Proteins retrieved with Xist RNA lacking the B and C repeats in differentiating male mouse embryonic stem cells

Xist is the long non-coding RNA that coats one X chromosome and silences it during X-chromosome inactivation. Here Xist was switched on with doxycycline from its own locus in male mouse embryonic stem cells, using a version whose B and C repeats, needed to recruit Polycomb complexes, had been deleted by genome editing. After three days of differentiation, cells were cross-linked and Xist was captured with antisense probes (ChIRP), and the co-purified proteins were identified by mass spectrometry. The comparison is against the same capture from cells carrying full-length inducible Xist grown without doxycycline, where Xist is essentially not expressed.

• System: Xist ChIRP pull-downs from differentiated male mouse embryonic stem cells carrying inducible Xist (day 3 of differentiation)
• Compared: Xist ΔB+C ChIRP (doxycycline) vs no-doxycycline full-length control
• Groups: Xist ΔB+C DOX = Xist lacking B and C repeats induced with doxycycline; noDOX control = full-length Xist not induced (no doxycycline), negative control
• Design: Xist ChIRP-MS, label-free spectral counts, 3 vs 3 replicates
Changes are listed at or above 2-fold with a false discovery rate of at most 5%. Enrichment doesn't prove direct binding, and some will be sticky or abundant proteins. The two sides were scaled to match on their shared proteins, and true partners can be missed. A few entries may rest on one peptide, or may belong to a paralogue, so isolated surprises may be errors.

Of 1356 proteins tested, 13 were enriched.

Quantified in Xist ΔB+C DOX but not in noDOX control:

| gene name | replicates detected |
| --- | --- |
| Rbm15 | 3/3 |
| Rbmxl1 | 3/3 |
| Hnrnpul2 | 3/3 |
| Rnf40 | 3/3 |
| Ilf3 | 3/3 |
| Rnf20 | 3/3 |
| Wtap | 3/3 |
| Alyref | 3/3 |
| Celf1 | 3/3 |
| Hnrnpdl | 3/3 |
| Ilf2 | 3/3 |
| Srsf9 | 3/3 |
| Pnn | 3/3 |

The proteins detected only with the induced mutant RNA include several long-established Xist partners: the m6A methyltransferase adaptors RBM15 and WTAP, the ubiquitin ligases RNF20 and RNF40, and RNA-binding proteins such as hnRNP U-like 2, ILF2/ILF3 and CELF1. Several of these are known to bind the A repeat, which this mutant keeps. The control cells carry a different Xist allele and were not treated with doxycycline, and spectral counts in such pull-downs are low, so small differences should be read with caution. Each condition appears to come from a single pull-down split into three gel fractions, not from independent biological replicates.